Mus musculus Disheveled-associated activator of morphogenesis 2 (Daam2) [Q80U19]

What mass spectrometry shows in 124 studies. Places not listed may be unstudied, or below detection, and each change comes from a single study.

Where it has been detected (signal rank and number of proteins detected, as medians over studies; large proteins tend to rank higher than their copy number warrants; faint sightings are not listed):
- mesangial cells  #350 of 3500 (1 study)
- glomeruli  #620 of 9700 (1 study)
- podocytes  #400 of 3500 (1 study)
- kidney glomerulus  #1400 of 8800 (1 study)
- thalamus  #1600 of 8800 (1 study)
- ventral tegmental area  #1000 of 3200 (1 study)
- corpus callosum  #1300 of 5100 (2 studies, 880 to 1800)
- spinal cord  #1500 of 4600 (2 studies, 990 to 2100)
- forebrain  #2000 of 7600 (1 study)
- dentate gyrus  #1600 of 3800 (2 studies, 1300 to 1900)
- brain  #2200 of 6000 (24 studies, middle half 1700 to 2600)
- cerebral cortex  #2400 of 6500 (6 studies, 2000 to 4000)
- dentate gyrus granule cell layer  #1900 of 3700 (1 study)
- glomerulus  #2000 of 4200 (3 studies, 1100 to 2300)
- striatum  #2500 of 6100 (6 studies, 750 to 3600)
- prefrontal cortex  #2500 of 6200 (3 studies, 2200 to 2700)
- cortical astrocytes  #2600 of 6500 (1 study)
- astrocytes  #2600 of 6200 (1 study)
- testis  #3300 of 7800 (4 studies, 2000 to 5100)
- nucleus pulposus  #2500 of 4300 (1 study)
- hippocampus  #2700 of 5100 (22 studies, middle half 2100 to 3100)
- pericytes  #3000 of 5000 (1 study)
- lung  #3400 of 6600 (9 studies, middle half 2700 to 4200)
- cerebellum  #3700 of 6600 (5 studies, 2700 to 4600)
- embryonic fibroblasts  #4300 of 9000 (1 study)
- hypothalamus  #3600 of 6300 (5 studies, 2600 to 4300)
- kidney  #3900 of 6700 (6 studies, 2100 to 5700)
- brain endothelial cells  #4100 of 7200 (1 study)
- small intestine  #4200 of 6900 (1 study)
- dorsal root ganglion  #4600 of 7900 (3 studies, 1900 to 4600)
- microglia  #4500 of 7800 (2 studies, 3600 to 5500)
- sciatic nerve  #4400 of 7000 (3 studies, 3700 to 4500)
- colon  #5200 of 9400 (2 studies, 4500 to 6000)
- somites  #4800 of 7800 (1 study)
- stomach  #5000 of 7700 (2 studies, 4200 to 5700)
- subcutaneous adipose tissue  #5900 of 8700 (1 study)
- visceral adipose tissue  #6000 of 8700 (1 study)

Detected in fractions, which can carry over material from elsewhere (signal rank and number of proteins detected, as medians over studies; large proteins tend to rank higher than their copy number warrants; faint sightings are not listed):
- brain, myelin  #130 of 1000 (3 studies, 74 to 160)
- brain and spinal cord, myelin  #460 of 4400 (1 study)
- spinal cord, insoluble fraction  #470 of 3800 (1 study)
- brain, membranes  #540 of 4300 (2 studies, 440 to 640)
- cerebral cortex, synaptoneurosomes  #1400 of 8600 (1 study)
- striatum, synaptosomes  #1800 of 7800 (1 study)
- brain microvessels, microvascular fragments  #2400 of 9100 (1 study)

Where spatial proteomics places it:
- cytoplasm  liver

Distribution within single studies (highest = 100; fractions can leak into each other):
- mesangial cells 100, podocytes 92, glomerular endothelial cells 2
- brain 100, kidney 50, liver 35
- brain 100, liver 59, kidney 50
- brain 100, lung 67, spleen 64, stomach 51, down to large intestine 37
- dorsal spinal cord 100, sciatic nerve 20, dorsal root ganglion 16, paw skin 10

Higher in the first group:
- 4 weeks vs 1 week of age, in brain of C57BL/6J mice: quantified only in 4 weeks (n=9)
- oxaliplatin (50 uM, 48 h) vs vehicle, in cultured dorsal root ganglion explants of adult wild-type mice: 1.8-fold (n=4)
- 4 weeks vs 1 week of age, in kidney of C57BL/6J mice: 1.6-fold (n=10)
- CCl4 vs olive oil control, in liver of male C57BL/6 mice: 1.4-fold (n=3)
- 450 mOsm/l medium vs 350 mOsm/l control, both at 37 °C, in quiescent primary lung fibroblasts from mice, grown to confluence in culture: 1.8-fold (n=2)
- cold (5 °C) vs thermoneutral (30 °C), 3 weeks, in subcutaneous white adipose tissue of male C57BL/6J mice: 1.9-fold (n=5)

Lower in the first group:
- DSS colitis day 10 vs healthy, in decellularized extracellular matrix of colon from mice: 2.4-fold (n=5)
- DSS colitis day 38 vs healthy, in decellularized extracellular matrix of colon from mice: 3.2-fold (n=5)
- DSS colitis day 80 vs healthy, in decellularized extracellular matrix of colon from mice: 2.6-fold (n=5)
- lysolecithin lesion at 7 dpi vs no injection, in corpus callosum of mice: 1.5-fold (n=4)
- lysolecithin lesion at 14 dpi vs no injection, in corpus callosum of mice: 1.6-fold (n=5)
- NPLC0393 vs no NPLC0393, both with CCl4, in liver of male C57BL/6 mice: 1.4-fold (n=3)
- bleomycin-induced fibrosis at day 28 vs healthy day 0, in lung tissue of mice: 1.6-fold (n=4)
- siRNA knockdown vs negative control siRNA, in cultured NG2-positive pericytes from mouse skin: 1.6-fold (n=3)

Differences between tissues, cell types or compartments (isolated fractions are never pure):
- GFP-positive interneurons vs GFP-negative cells, both from sham mice, in Mus musculus: 3.3-fold higher (n=6)
- dorsal spinal cord vs dorsal root ganglia, in Mus musculus: 6.4-fold higher (n=6)
- kidney vs brain, in Mus musculus: 2-fold lower (n=2)
- liver vs brain, in Mus musculus: 2.8-fold lower (n=2)
- liver vs brain, in Mus musculus: 1.7-fold lower (n=2)
- mesangial cells vs endothelial cells, in Mus musculus: 58-fold higher (n=5)
- podocytes vs endothelial cells, in Mus musculus: 45-fold higher (n=5)

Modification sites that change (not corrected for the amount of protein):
- S704 phosphorylation (Q80U19): human ULK1 re-expression vs vector control, both starved in HBSS, in ULK1/ULK2 double knockout mouse embryonic fibroblasts: 2.7-fold lower (n=5)